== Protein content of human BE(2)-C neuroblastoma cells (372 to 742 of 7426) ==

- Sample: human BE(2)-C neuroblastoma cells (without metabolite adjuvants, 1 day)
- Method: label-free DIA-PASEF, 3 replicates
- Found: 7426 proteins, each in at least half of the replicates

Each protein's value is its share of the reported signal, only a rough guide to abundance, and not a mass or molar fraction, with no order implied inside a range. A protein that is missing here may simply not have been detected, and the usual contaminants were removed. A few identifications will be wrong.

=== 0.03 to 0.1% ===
AARS1 (Alanine--tRNA ligase, cytoplasmic); ACOT7 (Cytosolic acyl coenzyme A thioester hydrolase); AK1 (Adenylate kinase isoenzyme 1); AK2 (Adenylate kinase 2, mitochondrial); AKR1A1 (Aldo-keto reductase family 1 member A1); AKR1B1 (Aldo-keto reductase family 1 member B1); ALDH18A1 (Delta-1-pyrroline-5-carboxylate synthase); ALYREF (THO complex subunit 4); ANP32B (Acidic leucine-rich nuclear phosphoprotein 32 family member B); ANXA5 (Annexin A5); ANXA6 (Annexin A6); APEX1 (DNA repair nuclease/redox regulator APEX1); APRT (Adenine phosphoribosyltransferase); ARPC4 (Actin-related protein 2/3 complex subunit 4); ATAD3A (ATPase family AAA domain-containing protein 3A); ATAD3C (ATPase family AAA domain-containing protein 3C); ATIC (Bifunctional purine biosynthesis protein ATIC); ATP1A2 (Sodium/potassium-transporting ATPase subunit alpha-2); ATP1B3 (Sodium/potassium-transporting ATPase subunit beta-3); ATP5ME (ATP synthase F(0) complex subunit e, mitochondrial); ATP5MJ (ATP synthase F(0) complex subunit j, mitochondrial); BCAP31 (B-cell receptor-associated protein 31); BCAT1 (Branched-chain-amino-acid aminotransferase, cytosolic); BZW2 (eIF5-mimic protein 1); CAND1 (Cullin-associated NEDD8-dissociated protein 1); CAPZA1 (F-actin-capping protein subunit alpha-1); CBX3 (Chromobox protein homolog 3); CCAR2 (Cell cycle and apoptosis regulator protein 2).
CCT2 (T-complex protein 1 subunit beta); CCT3 (T-complex protein 1 subunit gamma); CCT5 (T-complex protein 1 subunit epsilon); CCT7 (T-complex protein 1 subunit eta); CD63 (CD63 antigen); CDK9 (Cyclin-dependent kinase 9); CIRBP (Cold-inducible RNA-binding protein); CKMT2 (Creatine kinase S-type, mitochondrial); CLIC1 (Chloride intracellular channel protein 1); CNPY2 (Protein canopy homolog 2); COX6C (Cytochrome c oxidase subunit 6C); COX7A2 (Cytochrome c oxidase subunit 7A2, mitochondrial); CSE1L (Exportin-2); CTSD (Cathepsin D); CYB5R3 (NADH-cytochrome b5 reductase 3); CYGB (Cytoglobin); DBN1 (Drebrin); DCXR (L-xylulose reductase); DDC (Aromatic-L-amino-acid decarboxylase); DDX17 (Probable ATP-dependent RNA helicase DDX17); DDX3X (ATP-dependent RNA helicase DDX3X); DDX6 (Probable ATP-dependent RNA helicase DDX6); DLAT (Dihydrolipoyllysine-residue acetyltransferase component of pyruvate dehydrogenase complex, mitochondrial); DLST (Dihydrolipoyllysine-residue succinyltransferase component of 2-oxoglutarate dehydrogenase complex, mitochondrial); DNAJA1 (DnaJ homolog subfamily A member 1); DNM1L (Dynamin-1-like protein); EBP (3-beta-hydroxysteroid-Delta(8),Delta(7)-isomerase); ECI1 (Enoyl-CoA delta isomerase 1, mitochondrial).
EIF2S3 (Eukaryotic translation initiation factor 2 subunit 3); EIF3C (Eukaryotic translation initiation factor 3 subunit C); EIF3G (Eukaryotic translation initiation factor 3 subunit G); EIF4A3 (Eukaryotic initiation factor 4A-III); EIF4G1 (Eukaryotic translation initiation factor 4 gamma 1); EIF4H (Eukaryotic translation initiation factor 4H); ELAVL1 (ELAV-like protein 1); ENO2 (Gamma-enolase); EPRS1 (Bifunctional glutamate/proline--tRNA ligase); ERH (Enhancer of rudimentary homolog); ESD (S-formylglutathione hydrolase); ETF1 (Eukaryotic peptide chain release factor subunit 1); FARSB (Phenylalanine--tRNA ligase beta subunit); FH (Fumarate hydratase, mitochondrial); FKBP4 (Peptidyl-prolyl cis-trans isomerase FKBP4); FLNC (Filamin-C); FXR1 (RNA-binding protein FXR1); G3BP1 (Ras GTPase-activating protein-binding protein 1); GAR1 (H/ACA ribonucleoprotein complex subunit 1); GARS1 (Glycine--tRNA ligase); GART (Trifunctional purine biosynthetic protein adenosine-3); GCN1 (Stalled ribosome sensor GCN1); GCSH (Glycine cleavage system H protein, mitochondrial); GDI2 (Rab GDP dissociation inhibitor beta); GFM1 (Elongation factor G, mitochondrial); GLO1 (Lactoylglutathione lyase); GLS (Glutaminase kidney isoform, mitochondrial); GLUD2 (Glutamate dehydrogenase 2, mitochondrial).
GNAI3 (Guanine nucleotide-binding protein G(i) subunit alpha-3); GRSF1 (G-rich sequence factor 1); GTF2I (General transcription factor II-I); H2AZ1 (Histone H2A.Z); HACD3 (Very-long-chain (3R)-3-hydroxyacyl-CoA dehydratase 3); HADH (Hydroxyacyl-coenzyme A dehydrogenase, mitochondrial); HDGF (Hepatoma-derived growth factor); HNRNPH2 (Heterogeneous nuclear ribonucleoprotein H2); HSD17B12 (Very-long-chain 3-oxoacyl-CoA reductase); HSPB1 (Heat shock protein beta-1); HSPH1 (Heat shock protein 105 kDa); IARS1 (Isoleucine--tRNA ligase, cytoplasmic); IDH3A (Isocitrate dehydrogenase [NAD] subunit alpha, mitochondrial); IGF2BP1 (Insulin-like growth factor 2 mRNA-binding protein 1); IMMT (MICOS complex subunit MIC60); INA (Alpha-internexin); KARS1 (Lysine--tRNA ligase); KHSRP (Far upstream element-binding protein 2); KRAS (GTPase KRas); L1CAM (Neural cell adhesion molecule L1); LAMP2 (Lysosome-associated membrane glycoprotein 2); LARS1 (Leucine--tRNA ligase, cytoplasmic); LBR (Delta(14)-sterol reductase LBR); LGALS1 (Galectin-1); LMAN2 (Vesicular integral-membrane protein VIP36); LYPLA1 (Acyl-protein thioesterase 1); MAGOH (Protein mago nashi homolog); MAP1B (Microtubule-associated protein 1B).
MARS1 (Methionine--tRNA ligase, cytoplasmic); MGST3 (Glutathione S-transferase 3, mitochondrial); MPC2 (Mitochondrial pyruvate carrier 2); MT-ATP6 (ATP synthase F(0) complex subunit a); MTDH (Protein LYRIC); MTHFD1 (C-1-tetrahydrofolate synthase, cytoplasmic); MYDGF (Myeloid-derived growth factor); MYEF2 (Myelin expression factor 2); MYH10 (Myosin-10); MYH14 (Myosin-14); MYH9 (Myosin-9); MYO1B (Unconventional myosin-Ib); NAP1L4 (Nucleosome assembly protein 1-like 4); NAPA (Alpha-soluble NSF attachment protein); NCAM1 (Neural cell adhesion molecule 1); NDUFA4 (Cytochrome c oxidase subunit NDUFA4); NDUFA8 (NADH dehydrogenase [ubiquinone] 1 alpha subcomplex subunit 8); NDUFA9 (NADH dehydrogenase [ubiquinone] 1 alpha subcomplex subunit 9, mitochondrial); NDUFAF2 (NADH dehydrogenase [ubiquinone] 1 alpha subcomplex assembly factor 2); NDUFB10 (NADH dehydrogenase [ubiquinone] 1 beta subcomplex subunit 10); NDUFS2 (NADH dehydrogenase [ubiquinone] iron-sulfur protein 2, mitochondrial); NDUFS3 (NADH dehydrogenase [ubiquinone] iron-sulfur protein 3, mitochondrial); NDUFS7 (NADH dehydrogenase [ubiquinone] iron-sulfur protein 7, mitochondrial); NDUFS8 (NADH dehydrogenase [ubiquinone] iron-sulfur protein 8, mitochondrial); NEFL (Neurofilament light polypeptide); NOLC1 (Nucleolar and coiled-body phosphoprotein 1); NOP2 (28S rRNA (cytosine(4447)-C(5))-methyltransferase); NOP56 (Nucleolar protein 56).
NOP58 (Nucleolar protein 58); OGDH (2-oxoglutarate dehydrogenase complex component E1); PABPC4 (Polyadenylate-binding protein 4); PAFAH1B2 (Platelet-activating factor acetylhydrolase IB subunit alpha2); PDHA1 (Pyruvate dehydrogenase E1 component subunit alpha, somatic form, mitochondrial); PFDN2 (Prefoldin subunit 2); PFN2 (Profilin-2); PGD (6-phosphogluconate dehydrogenase, decarboxylating); PMPCA (Mitochondrial-processing peptidase subunit alpha); PMPCB (Mitochondrial-processing peptidase subunit beta); PPP2CA (Serine/threonine-protein phosphatase 2A catalytic subunit alpha isoform); PPP2R1A (Serine/threonine-protein phosphatase 2A 65 kDa regulatory subunit A alpha isoform); PRDX5 (Peroxiredoxin-5, mitochondrial); PRKCSH (Glucosidase 2 subunit beta); PRKDC (DNA-dependent protein kinase catalytic subunit); PRMT1 (Protein arginine N-methyltransferase 1); PRPF19 (Pre-mRNA-processing factor 19); PSMA1 (Proteasome subunit alpha type-1); PSMA4 (Proteasome subunit alpha type-4); PSMA5 (Proteasome subunit alpha type-5); PSMA6 (Proteasome subunit alpha type-6); PSMA7 (Proteasome subunit alpha type-7); PSMB6 (Proteasome subunit beta type-6); PSMB7 (Proteasome subunit beta type-7); PTBP3 (Polypyrimidine tract-binding protein 3); PTGES3 (Prostaglandin E synthase 3); PTMS (Parathymosin); PYCR1 (Pyrroline-5-carboxylate reductase 1, mitochondrial).
QDPR (Dihydropteridine reductase); RAB11A (Ras-related protein Rab-11A); RAB1A (Ras-related protein Rab-1A); RAB5A (Ras-related protein Rab-5A); RAB8B (Ras-related protein Rab-8B); RAD23B (UV excision repair protein RAD23 homolog B); RALY (RNA-binding protein Raly); RAP1A (Ras-related protein Rap-1A); RBM14 (RNA-binding protein 14); RBM3 (RNA-binding protein 3); RBM4 (RNA-binding protein 4); RCC1 (Regulator of chromosome condensation); RCC2 (Protein RCC2); RPL29 (Large ribosomal subunit protein eL29); RPL35A (Large ribosomal subunit protein eL33); RPL37A (Large ribosomal subunit protein eL43); RPL38 (Large ribosomal subunit protein eL38); RPL5 (Large ribosomal subunit protein uL18); RPL9 (Large ribosomal subunit protein uL6); RPN2 (Dolichyl-diphosphooligosaccharide--protein glycosyltransferase subunit 2); RTN4 (Reticulon-4); SAFB (Scaffold attachment factor B1); SAMM50 (Sorting and assembly machinery component 50 homolog); SAP18 (Histone deacetylase complex subunit SAP18); SAR1A (Small COPII coat GTPase SAR1A); SARNP (SAP domain-containing ribonucleoprotein); SARS1 (Serine--tRNA ligase, cytoplasmic); SCARB2 (Lysosome membrane protein 2).
SDHA (Succinate dehydrogenase [ubiquinone] flavoprotein subunit, mitochondrial); SDHB (Succinate dehydrogenase [ubiquinone] iron-sulfur subunit, mitochondrial); SEC11A (Signal peptidase complex catalytic subunit SEC11A); SEC61A1 (Protein transport protein Sec61 subunit alpha isoform 1); SEC61B (Protein transport protein Sec61 subunit beta); SEPTIN2 (Septin-2); SEPTIN7 (Septin-7); SEPTIN9 (Septin-9); SERBP1 (SERPINE1 mRNA-binding protein 1); SF3B1 (Splicing factor 3B subunit 1); SF3B2 (Splicing factor 3B subunit 2); SF3B3 (Splicing factor 3B subunit 3); SLC25A11 (Mitochondrial 2-oxoglutarate/malate carrier protein); SLC25A12 (Electrogenic aspartate/glutamate antiporter SLC25A12, mitochondrial); SLC25A13 (Electrogenic aspartate/glutamate antiporter SLC25A13, mitochondrial); SLC7A5 (Large neutral amino acids transporter small subunit 1); SMARCA5 (SWI/SNF-related matrix-associated actin-dependent regulator of chromatin subfamily A member 5); SNRNP70 (U1 small nuclear ribonucleoprotein 70 kDa); SNRPA1 (U2 small nuclear ribonucleoprotein A'); SNRPD1 (Small nuclear ribonucleoprotein Sm D1); SNRPF (Small nuclear ribonucleoprotein F); SNU13 (NHP2-like protein 1); SPCS2 (Signal peptidase complex subunit 2); SRM (Spermidine synthase); SRP14 (Signal recognition particle 14 kDa protein); SRPRB (Signal recognition particle receptor subunit beta); SRSF2 (Serine/arginine-rich splicing factor 2); SRSF9 (Serine/arginine-rich splicing factor 9).
SSR1 (Translocon-associated protein subunit alpha); SSR3 (Translocon-associated protein subunit gamma); SSR4 (Translocon-associated protein subunit delta); STIP1 (Stress-induced-phosphoprotein 1); STMN2 (Stathmin-2); STRA6 (Receptor for retinol uptake STRA6); STT3A (Dolichyl-diphosphooligosaccharide--protein glycosyltransferase subunit STT3A); SUB1 (Activated RNA polymerase II transcriptional coactivator p15); SUMO1 (Small ubiquitin-related modifier 1); SUMO2 (Small ubiquitin-related modifier 2); SUPT6H (Transcription elongation factor SPT6); SURF4 (Surfeit locus protein 4); TAGLN2 (Transgelin-2); TARS1 (Threonine--tRNA ligase 1, cytoplasmic); TBCA (Tubulin-specific chaperone A); TFAM (Transcription factor A, mitochondrial); TFRC (Transferrin receptor protein 1); TMEM97 (Sigma intracellular receptor 2); TMX1 (Thioredoxin-related transmembrane protein 1); TOMM20 (Mitochondrial import receptor subunit TOM20 homolog); TOP1 (DNA topoisomerase 1); TPM4 (Tropomyosin alpha-4 chain); TPT1 (Translationally-controlled tumor protein); TUBB4A (Tubulin beta-4A chain); U2AF2 (Splicing factor U2AF 65 kDa subunit); UBA1 (Ubiquitin-like modifier-activating enzyme 1); UBE2D2 (Ubiquitin-conjugating enzyme E2 D2); UBE2L3 (Ubiquitin-conjugating enzyme E2 L3).
UBE2M (NEDD8-conjugating enzyme Ubc12); UBE2V2 (Ubiquitin-conjugating enzyme E2 variant 2); UQCR10 (Cytochrome b-c1 complex subunit 9); UQCRC1 (Cytochrome b-c1 complex subunit 1, mitochondrial); UQCRFS1P1 (Putative cytochrome b-c1 complex subunit Rieske-like protein 1); VARS1 (Valine--tRNA ligase); VDAC3 (Non-selective voltage-gated ion channel VDAC3); VGF (Neurosecretory protein VGF); WARS1 (Tryptophan--tRNA ligase, cytoplasmic); WDR1 (WD repeat-containing protein 1); YWHAE (14-3-3 protein epsilon); YWHAH (14-3-3 protein eta); ZFPL1 (Zinc finger protein-like 1).

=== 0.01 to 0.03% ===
ACTN4 (Alpha-actinin-4); ADSS2 (Adenylosuccinate synthetase isozyme 2); AFG2A (ATPase family gene 2 protein homolog A); AIMP2 (Aminoacyl tRNA synthase complex-interacting multifunctional protein 2); AP2S1 (AP-2 complex subunit sigma); ARPC2 (Actin-related protein 2/3 complex subunit 2); ATAD3B (ATPase family AAA domain-containing protein 3B); ATP2A3 (Sarcoplasmic/endoplasmic reticulum calcium ATPase 3); ATP6V1A (V-type proton ATPase catalytic subunit A); ATP6V1B2 (V-type proton ATPase subunit B, brain isoform); BCLAF1 (Bcl-2-associated transcription factor 1); BLVRA (Biliverdin reductase A); CBR1 (Carbonyl reductase [NADPH] 1); CDC37 (Hsp90 co-chaperone Cdc37); CHCHD3 (MICOS complex subunit MIC19); CPNE3 (Copine-3); CSTB (Cystatin-B); DARS1 (Aspartate--tRNA ligase, cytoplasmic); DAZAP1 (DAZ-associated protein 1).
DEK (Protein DEK); DHX15 (ATP-dependent RNA helicase DHX15); DTYMK (Thymidylate kinase); ECH1 (Delta(3,5)-Delta(2,4)-dienoyl-CoA isomerase, mitochondrial); EEF1E1 (Eukaryotic translation elongation factor 1 epsilon-1); EIF2S1 (Eukaryotic translation initiation factor 2 subunit 1); EIF3H (Eukaryotic translation initiation factor 3 subunit H); EIF4E (Eukaryotic translation initiation factor 4E); EMD (Emerin); EML4 (Echinoderm microtubule-associated protein-like 4); FARSA (Phenylalanine--tRNA ligase alpha subunit); FERMT2 (Fermitin family homolog 2); GET3 (ATPase GET3); GMPS (GMP synthase [glutamine-hydrolyzing]); GNA11 (Guanine nucleotide-binding protein subunit alpha-11); GNB2 (Guanine nucleotide-binding protein G(I)/G(S)/G(T) subunit beta-2); GRPEL1 (GrpE protein homolog 1, mitochondrial); GTPBP4 (GTP-binding protein 4); HARS1 (Histidine--tRNA ligase, cytoplasmic).
HK3 (Hexokinase-3); HM13 (Signal peptide peptidase); HNRNPUL1 (Heterogeneous nuclear ribonucleoprotein U-like protein 1); HNRNPUL2 (Heterogeneous nuclear ribonucleoprotein U-like protein 2); HP1BP3 (Heterochromatin protein 1-binding protein 3); HSPA4 (Heat shock 70 kDa protein 4); IMPDH1 (Inosine-5'-monophosphate dehydrogenase 1); IPO5 (Importin-5); IPO7 (Importin-7); ITGB1 (Integrin beta-1); KPNA2 (Importin subunit alpha-1); LUC7L (Putative RNA-binding protein Luc7-like 1); MARCKSL1 (MARCKS-related protein); MLEC (Malectin); MRPL12 (Large ribosomal subunit protein bL12m); MRPL58 (Large ribosomal subunit protein mL62); MTCH2 (Mitochondrial carrier homolog 2); MYL12B (Myosin regulatory light chain 12B); NDUFA6 (NADH dehydrogenase [ubiquinone] 1 alpha subcomplex subunit 6).
NDUFB4 (NADH dehydrogenase [ubiquinone] 1 beta subcomplex subunit 4); NNT (NAD(P) transhydrogenase, mitochondrial); NSF (Vesicle-fusing ATPase); NUDC (Nuclear migration protein nudC); NUP93 (Nuclear pore complex protein Nup93); OCIAD1 (OCIA domain-containing protein 1); PABPC3 (Polyadenylate-binding protein 3); PDCD5 (Programmed cell death protein 5); PDHB (Pyruvate dehydrogenase E1 component subunit beta, mitochondrial); PES1 (Pescadillo homolog); PGRMC2 (Membrane-associated progesterone receptor component 2); PNP (Purine nucleoside phosphorylase); PPM1G (Protein phosphatase 1G); PPP1CA (Serine/threonine-protein phosphatase PP1-alpha catalytic subunit); PPP1CB (Serine/threonine-protein phosphatase PP1-beta catalytic subunit); PRPF8 (Pre-mRNA-processing-splicing factor 8); PRRX2 (Paired mesoderm homeobox protein 2); PSMD6 (26S proteasome non-ATPase regulatory subunit 6); RAB14 (Ras-related protein Rab-14).
RAB1B (Ras-related protein Rab-1B); RAB2A (Ras-related protein Rab-2A); RAB35 (Ras-related protein Rab-35); RAB5C (Ras-related protein Rab-5C); RAB6A (Ras-related protein Rab-6A); RBM39 (RNA-binding protein 39); RBP1 (Retinol-binding protein 1); RHOA (Transforming protein RhoA); RPLP1 (Large ribosomal subunit protein P1); RPS17 (Small ribosomal subunit protein eS17); RRS1 (Ribosome biogenesis regulatory protein homolog); RTCB (RNA-splicing ligase RtcB homolog); RTN3 (Reticulon-3); SEC22B (Vesicle-trafficking protein SEC22b); SLC1A5 (Neutral amino acid transporter B(0)); SNRNP200 (U5 small nuclear ribonucleoprotein 200 kDa helicase); SNRPA (U1 small nuclear ribonucleoprotein A); SNRPB2 (U2 small nuclear ribonucleoprotein B''); SNRPE (Small nuclear ribonucleoprotein E).
SPCS3 (Signal peptidase complex subunit 3); SPTBN2 (Spectrin beta chain, non-erythrocytic 2); SSB (Lupus La protein); SSRP1 (FACT complex subunit SSRP1); TECR (Very-long-chain enoyl-CoA reductase); TOP2A (DNA topoisomerase 2-alpha); TOP2B (DNA topoisomerase 2-beta); TPM3 (Tropomyosin alpha-3 chain); UBE2V1 (Ubiquitin-conjugating enzyme E2 variant 1); UBQLN1 (Ubiquilin-1); WDR43 (WD repeat-containing protein 43).